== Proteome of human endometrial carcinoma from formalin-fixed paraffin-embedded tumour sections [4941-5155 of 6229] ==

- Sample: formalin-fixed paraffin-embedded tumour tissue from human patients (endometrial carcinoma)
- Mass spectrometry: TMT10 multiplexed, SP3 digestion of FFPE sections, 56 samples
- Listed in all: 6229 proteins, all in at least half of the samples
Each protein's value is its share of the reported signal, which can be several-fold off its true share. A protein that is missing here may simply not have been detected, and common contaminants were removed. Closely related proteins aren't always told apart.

UPF0461 protein C5orf24 (C5orf24): 19 ppm, found in 48 of 56; Anillin (ANLN): 19 ppm, found in 48 of 56; DNA primase small subunit (PRIM1): 19 ppm, found in 40 of 56; WD repeat-containing protein 48 (WDR48): 19 ppm, found in 40 of 56; Translational activator of cytochrome c oxidase 1 (TACO1): 19 ppm, found in 40 of 56; Coiled-coil domain-containing protein 43 (CCDC43): 19 ppm; Collectin-12 (COLEC12): 19 ppm, found in 48 of 56; Mitochondrial import inner membrane translocase subunit Tim23 (TIMM23): 19 ppm, found in 32 of 56; Zinc finger protein castor homolog 1 (CASZ1): 19 ppm, found in 48 of 56; Tyrosine-protein kinase JAK3 (JAK3): 19 ppm, found in 32 of 56; Serine/threonine-protein kinase Nek3 (NEK3): 19 ppm, found in 40 of 56; Voltage-dependent calcium channel subunit alpha-2/delta-1 (CACNA2D1): 19 ppm; 3-phosphoinositide-dependent protein kinase 1 (PDPK1): 19 ppm; SLIT-ROBO Rho GTPase-activating protein 3 (SRGAP3): 19 ppm, found in 48 of 56; Thymidine kinase 2, mitochondrial (TK2): 19 ppm; Protein C10 (C12orf57): 19 ppm, found in 48 of 56; FERM domain-containing protein 8 (FRMD8): 19 ppm; Tripartite motif-containing protein 72 (TRIM72): 19 ppm, found in 40 of 56; Alpha-1,6-mannosyl-glycoprotein 2-beta-N-acetylglucosaminyltransferase (MGAT2): 19 ppm, found in 48 of 56; Ribonuclease H2 subunit B (RNASEH2B): 19 ppm, found in 48 of 56; Elongator complex protein 4 (ELP4): 19 ppm, found in 32 of 56; Tyrosine-protein phosphatase non-receptor type 18 (PTPN18): 19 ppm; Proto-oncogene vav (VAV1): 19 ppm; Protocadherin gamma-B2 (PCDHGB2): 19 ppm; Probable helicase senataxin (SETX): 18 ppm, found in 48 of 56; GTPase NRas (NRAS): 18 ppm, found in 32 of 56; Kinesin-like protein KIF2C (KIF2C): 18 ppm, found in 40 of 56; N-terminal Xaa-Pro-Lys N-methyltransferase 1 (NTMT1): 18 ppm; Diacylglycerol kinase zeta (DGKZ): 18 ppm, found in 48 of 56; Bromodomain-containing protein 1 (BRD1): 18 ppm, found in 50 of 56.
18S rRNA (guanine-N(7))-methyltransferase (BUD23): 18 ppm, found in 32 of 56; Ataxin-1-like (ATXN1L): 18 ppm; Activating signal cointegrator 1 complex subunit 1 (ASCC1): 18 ppm; Cip1-interacting zinc finger protein (CIZ1): 18 ppm, found in 40 of 56; High mobility group protein 20A (HMG20A): 18 ppm, found in 48 of 56; Neutral amino acid transporter A (SLC1A4): 18 ppm, found in 32 of 56; E3 ubiquitin-protein ligase RNF185 (RNF185): 18 ppm, found in 32 of 56; Regulator of nonsense transcripts 3B (UPF3B): 18 ppm, found in 48 of 56; Sialate O-acetylesterase (SIAE): 18 ppm; SPARC-like protein 1 (SPARCL1): 18 ppm; Integrin alpha-11 (ITGA11): 18 ppm, found in 40 of 56; Trafficking protein particle complex subunit 13 (TRAPPC13): 18 ppm, found in 48 of 56; Tetratricopeptide repeat protein 28 (TTC28): 18 ppm, found in 40 of 56; Beclin-1 (BECN1): 18 ppm, found in 48 of 56; Retinoic acid receptor responder protein 2 (RARRES2): 18 ppm, found in 48 of 56; Tumor necrosis factor receptor superfamily member 6 (FAS): 18 ppm, found in 48 of 56; CYFIP-related Rac1 interactor A (CYRIA): 18 ppm, found in 48 of 56; Sciellin (SCEL): 18 ppm, found in 40 of 56; Three-prime repair exonuclease 1 (TREX1): 18 ppm, found in 48 of 56; Mitochondrial import inner membrane translocase subunit Tim9 (TIMM9): 18 ppm, found in 40 of 56; Major facilitator superfamily domain-containing protein 10 (MFSD10): 18 ppm, found in 40 of 56; Zinc finger X-chromosomal protein (ZFX): 18 ppm, found in 32 of 56; Copine-2 (CPNE2): 18 ppm, found in 48 of 56; Stonin-1 (STON1): 18 ppm, found in 48 of 56; Dual specificity mitogen-activated protein kinase kinase 7 (MAP2K7): 18 ppm; ATPase family AAA domain-containing protein 2 (ATAD2): 18 ppm, found in 40 of 56; BRISC and BRCA1-A complex member 2 (BABAM2): 18 ppm; Phosphatase and actin regulator 2 (PHACTR2): 18 ppm, found in 48 of 56; Alpha-L-iduronidase (IDUA): 18 ppm, found in 48 of 56; 2-hydroxyacyl-CoA lyase 1 (HACL1): 18 ppm, found in 40 of 56.
Proline dehydrogenase 1, mitochondrial (PRODH): 18 ppm, found in 40 of 56; Tetratricopeptide repeat protein 19, mitochondrial (TTC19): 18 ppm; Receptor-type tyrosine-protein phosphatase S (PTPRS): 18 ppm, found in 48 of 56; Mediator of RNA polymerase II transcription subunit 24 (MED24): 18 ppm; Death-associated protein kinase 3 (DAPK3): 18 ppm, found in 40 of 56; Intraflagellar transport protein 122 homolog (IFT122): 18 ppm, found in 40 of 56; E3 ISG15--protein ligase HERC5 (HERC5): 18 ppm, found in 40 of 56; Ribosomal protein S6 kinase alpha-4 (RPS6KA4): 18 ppm, found in 48 of 56; Transcription factor E2-alpha (TCF3): 18 ppm, found in 32 of 56; Adenomatous polyposis coli protein 2 (APC2): 18 ppm, found in 40 of 56; Glycogen synthase kinase-3 beta (GSK3B): 18 ppm; BLOC-1-related complex subunit 5 (BORCS5): 18 ppm; FAD-dependent oxidoreductase domain-containing protein 1 (FOXRED1): 18 ppm, found in 40 of 56; Gamma-parvin (PARVG): 18 ppm; Casein kinase I isoform delta (CSNK1D): 18 ppm; Arylsulfatase D (ARSD): 18 ppm; Retinoic acid-induced protein 3 (GPRC5A): 18 ppm, found in 40 of 56; Tax1-binding protein 1 (TAX1BP1): 18 ppm, found in 48 of 56; F-box only protein 4 (FBXO4): 18 ppm, found in 40 of 56; Cell division cycle protein 16 homolog (CDC16): 18 ppm, found in 48 of 56; RILP-like protein 2 (RILPL2): 18 ppm, found in 48 of 56; Cyclic GMP-AMP synthase (CGAS): 18 ppm, found in 48 of 56; Cyclin-dependent kinase 4 inhibitor C (CDKN2C): 18 ppm, found in 40 of 56; Dr1-associated corepressor (DRAP1): 18 ppm, found in 48 of 56; Protein strawberry notch homolog 1 (SBNO1): 18 ppm, found in 40 of 56; Actin remodeling regulator NHS (NHS): 18 ppm, found in 48 of 56; Lysyl oxidase homolog 2 (LOXL2): 18 ppm, found in 32 of 56; Ribokinase (RBKS): 18 ppm, found in 48 of 56; Protein S100-A12 (S100A12): 18 ppm, found in 40 of 56; DNA-binding protein Ikaros (IKZF1): 18 ppm, found in 48 of 56.
AT-rich interactive domain-containing protein 4B (ARID4B): 18 ppm, found in 40 of 56; Centrosomal protein of 41 kDa (CEP41): 18 ppm; Poliovirus receptor (PVR): 18 ppm; Nuclear receptor-binding protein 2 (NRBP2): 18 ppm, found in 40 of 56; Leucine-rich repeat-containing protein 20 (LRRC20): 18 ppm, found in 40 of 56; Phospholipid-transporting ATPase IF (ATP11B): 18 ppm, found in 48 of 56; DNA helicase MCM8 (MCM8): 18 ppm, found in 40 of 56; Multiple inositol polyphosphate phosphatase 1 (MINPP1): 18 ppm; Protein MEMO1 (MEMO1): 18 ppm, found in 48 of 56; CXXC-type zinc finger protein 1 (CXXC1): 18 ppm, found in 48 of 56; Thromboxane-A synthase (TBXAS1): 18 ppm, found in 48 of 56; Protein YIPF3 (YIPF3): 18 ppm; Nuclear receptor subfamily 2 group F member 6 (NR2F6): 18 ppm, found in 48 of 56; Deoxycytidylate deaminase (DCTD): 17 ppm, found in 40 of 56; Actin-related protein 5 (ACTR5): 17 ppm, found in 32 of 56; Glutamate--cysteine ligase regulatory subunit (GCLM): 17 ppm, found in 48 of 56; Serine/threonine-protein phosphatase 2A 56 kDa regulatory subunit alpha isoform (PPP2R5A): 17 ppm, found in 40 of 56; Integrator complex subunit 8 (INTS8): 17 ppm, found in 48 of 56; Nonsense-mediated mRNA decay factor SMG7 (SMG7): 17 ppm, found in 40 of 56; CTD small phosphatase-like protein 2 (CTDSPL2): 17 ppm, found in 48 of 56; Serine/threonine-protein kinase 38 (STK38): 17 ppm, found in 48 of 56; Tetratricopeptide repeat protein 4 (TTC4): 17 ppm, found in 40 of 56; Calmin (CLMN): 17 ppm; Fucose-1-phosphate guanylyltransferase (FPGT): 17 ppm; U3 small nucleolar RNA-associated protein 25 homolog (UTP25): 17 ppm, found in 48 of 56; Zinc finger protein 787 (ZNF787): 17 ppm, found in 32 of 56; Ester hydrolase C11orf54 (C11orf54): 17 ppm, found in 48 of 56; Syntaxin-6 (STX6): 17 ppm, found in 48 of 56; Transmembrane and ubiquitin-like domain-containing protein 1 (TMUB1): 17 ppm; UPF0415 protein C7orf25 (C7orf25): 17 ppm.
Inter-alpha-trypsin inhibitor heavy chain H3 (ITIH3): 17 ppm, found in 32 of 56; Dephospho-CoA kinase domain-containing protein (DCAKD): 17 ppm, found in 55 of 56; Glia-derived nexin (SERPINE2): 17 ppm, found in 48 of 56; GTPase IMAP family member 5 (GIMAP5): 17 ppm; Elongator complex protein 2 (ELP2): 17 ppm, found in 40 of 56; Metaxin-3 (MTX3): 17 ppm, found in 48 of 56; BRCA1-A complex subunit Abraxas 1 (ABRAXAS1): 17 ppm, found in 48 of 56; Kinesin-like protein KIF13A (KIF13A): 17 ppm, found in 48 of 56; Roundabout homolog 1 (ROBO1): 17 ppm, found in 48 of 56; Protein Spindly (SPDL1): 17 ppm, found in 40 of 56; Phosphatidylserine synthase 2 (PTDSS2): 17 ppm, found in 40 of 56; Rho GTPase-activating protein 27 (ARHGAP27): 17 ppm, found in 40 of 56; Transcription initiation factor TFIID subunit 6 (TAF6): 17 ppm, found in 48 of 56; Nuclear valosin-containing protein-like (NVL): 17 ppm; Probable ATP-dependent RNA helicase DDX59 (DDX59): 17 ppm, found in 48 of 56; N-sulphoglucosamine sulphohydrolase (SGSH): 17 ppm; Eukaryotic translation initiation factor 4E type 2 (EIF4E2): 17 ppm, found in 48 of 56; Complement component C8 beta chain (C8B): 17 ppm; Ras-related protein Rab-7L1 (RAB29): 17 ppm, found in 40 of 56; Protein arginine N-methyltransferase 9 (PRMT9): 17 ppm, found in 40 of 56; Casein kinase II subunit alpha (CSNK2A1): 17 ppm, found in 40 of 56; AP-4 complex subunit mu-1 (AP4M1): 17 ppm, found in 48 of 56; Protein Aster-A (GRAMD1A): 17 ppm; TSC22 domain family protein 1 (TSC22D1): 17 ppm; Lymphokine-activated killer T-cell-originated protein kinase (PBK): 17 ppm, found in 40 of 56; Polycomb protein EED (EED): 17 ppm; Multimerin-1 (MMRN1): 17 ppm; Zinc finger protein 408 (ZNF408): 17 ppm, found in 40 of 56; 2'-5'-oligoadenylate synthase 2 (OAS2): 17 ppm, found in 40 of 56; CapZ-interacting protein (RCSD1): 17 ppm, found in 40 of 56.
Vascular cell adhesion protein 1 (VCAM1): 17 ppm, found in 48 of 56; Mitotic checkpoint serine/threonine-protein kinase BUB1 beta (BUB1B): 17 ppm, found in 48 of 56; Mitochondrial transcription rescue factor 1 (MTRES1): 17 ppm; Protein-arginine deiminase type-2 (PADI2): 17 ppm, found in 48 of 56; Apolipoprotein(a) (LPA): 17 ppm, found in 48 of 56; Intracellular hyaluronan-binding protein 4 (HABP4): 17 ppm, found in 48 of 56; COX assembly mitochondrial protein homolog (CMC1): 17 ppm, found in 40 of 56; Estrogen receptor (ESR1): 17 ppm, found in 40 of 56; 4-aminobutyrate aminotransferase, mitochondrial (ABAT): 17 ppm, found in 48 of 56; Protein FAM81A (FAM81A): 17 ppm, found in 32 of 56; Nucleolar and spindle-associated protein 1 (NUSAP1): 17 ppm, found in 40 of 56; Kallikrein-11 (KLK11): 17 ppm, found in 32 of 56; Single Ig IL-1-related receptor (SIGIRR): 17 ppm, found in 48 of 56; RAS protein activator like-3 (RASAL3): 17 ppm; Protein arginine N-methyltransferase 3 (PRMT3): 17 ppm, found in 48 of 56; Ankyrin repeat domain-containing protein 13A (ANKRD13A): 17 ppm, found in 48 of 56; Charged multivesicular body protein 6 (CHMP6): 17 ppm, found in 40 of 56; Mannosyl-oligosaccharide 1,2-alpha-mannosidase IB (MAN1A2): 17 ppm, found in 40 of 56; [Pyruvate dehydrogenase (acetyl-transferring)] kinase isozyme 1, mitochondrial (PDK1): 17 ppm, found in 48 of 56; Anaphase-promoting complex subunit 5 (ANAPC5): 17 ppm, found in 48 of 56; Eukaryotic peptide chain release factor GTP-binding subunit ERF3B (GSPT2): 17 ppm, found in 40 of 56; Spectrin beta chain, non-erythrocytic 5 (SPTBN5): 17 ppm, found in 40 of 56; NEDD4-like E3 ubiquitin-protein ligase WWP2 (WWP2): 17 ppm, found in 40 of 56; BRCA1-associated protein (BRAP): 17 ppm, found in 40 of 56; Galectin-7 (LGALS7): 17 ppm; Tyrosine-protein kinase Fer (FER): 17 ppm, found in 32 of 56; N-alpha-acetyltransferase 25, NatB auxiliary subunit (NAA25): 17 ppm, found in 40 of 56; Ribosome biogenesis protein NSA2 homolog (NSA2): 17 ppm, found in 40 of 56; Trimethylguanosine synthase (TGS1): 17 ppm, found in 40 of 56; Complement factor H-related protein 5 (CFHR5): 17 ppm, found in 40 of 56.
Vacuolar protein sorting-associated protein 26C (VPS26C): 17 ppm; Phenazine biosynthesis-like domain-containing protein (PBLD): 17 ppm, found in 48 of 56; NCK-interacting protein with SH3 domain (NCKIPSD): 17 ppm; Mitochondrial intermembrane space import and assembly protein 40 (CHCHD4): 17 ppm, found in 40 of 56; Ras and Rab interactor 3 (RIN3): 17 ppm, found in 48 of 56; B-cell lymphoma 3 protein (BCL3): 17 ppm, found in 48 of 56; Mammaglobin-B (SCGB2A1): 17 ppm, found in 40 of 56; Structural maintenance of chromosomes protein 5 (SMC5): 17 ppm, found in 32 of 56; Neutrophil collagenase (MMP8): 17 ppm, found in 48 of 56; Dolichol-phosphate mannosyltransferase subunit 3 (DPM3): 17 ppm; Immunoglobulin superfamily containing leucine-rich repeat protein (ISLR): 17 ppm; Protein FAM98C (FAM98C): 17 ppm, found in 40 of 56; Activating signal cointegrator 1 complex subunit 2 (ASCC2): 16 ppm; DDB1- and CUL4-associated factor 13 (DCAF13): 16 ppm, found in 40 of 56; Chymase (CMA1): 16 ppm, found in 48 of 56; Glycylpeptide N-tetradecanoyltransferase 2 (NMT2): 16 ppm, found in 32 of 56; Cellular retinoic acid-binding protein 1 (CRABP1): 16 ppm, found in 32 of 56; U3 small nucleolar ribonucleoprotein protein IMP3 (IMP3): 16 ppm, found in 48 of 56; Ubiquinol-cytochrome c reductase complex assembly factor 2 (UQCC2): 16 ppm, found in 48 of 56; Protein-lysine N-trimethyltransferase SMYD5 (SMYD5): 16 ppm, found in 40 of 56; Gamma-tubulin complex component 6 (TUBGCP6): 16 ppm; Zinc finger protein 346 (ZNF346): 16 ppm, found in 40 of 56; Dyslexia-associated protein KIAA0319-like protein (KIAA0319L): 16 ppm, found in 40 of 56; E3 ubiquitin-protein ligase SH3RF1 (SH3RF1): 16 ppm, found in 48 of 56; Tumor necrosis factor alpha-induced protein 8-like protein 3 (TNFAIP8L3): 16 ppm, found in 48 of 56; H/ACA ribonucleoprotein complex subunit 1 (GAR1): 16 ppm, found in 40 of 56; Zinc finger protein 48 (ZNF48): 16 ppm, found in 40 of 56; Disco-interacting protein 2 homolog A (DIP2A): 16 ppm, found in 40 of 56; Transcription factor JunB (JUNB): 16 ppm; Protein misato homolog 1 (MSTO1): 16 ppm, found in 32 of 56.
28S rRNA (cytosine-C(5))-methyltransferase (NSUN5): 16 ppm, found in 48 of 56; Proteoglycan 3 (PRG3): 16 ppm; Ras GTPase-activating protein 3 (RASA3): 16 ppm, found in 40 of 56; Zinc finger protein 22 (ZNF22): 16 ppm, found in 32 of 56; Oxysterol-binding protein-related protein 9 (OSBPL9): 16 ppm, found in 32 of 56.